Title: Nitrososphaera viennensis nusA Probable transcription termination protein NusA

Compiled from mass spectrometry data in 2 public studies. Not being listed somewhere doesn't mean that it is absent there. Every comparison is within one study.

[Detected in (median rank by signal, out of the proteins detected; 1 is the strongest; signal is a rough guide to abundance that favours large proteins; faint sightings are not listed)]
cultured cells | rank 400 of 1100 (2 studies, 240 to 560)

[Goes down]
Nitrososphaera viennensis strain EN76 cultures | 0.1 mM vs 2 mM inorganic carbon, with catalase | 2.2× (n=9)
Nitrososphaera viennensis strain EN76 cultures | 0 mM vs 0.25 mM inorganic carbon, with pyruvate | 2.8× (n=5)
Nitrososphaera viennensis strain EN76 cultures | 0.1 mM vs 0.25 mM inorganic carbon, with pyruvate | 1.5× (n=5)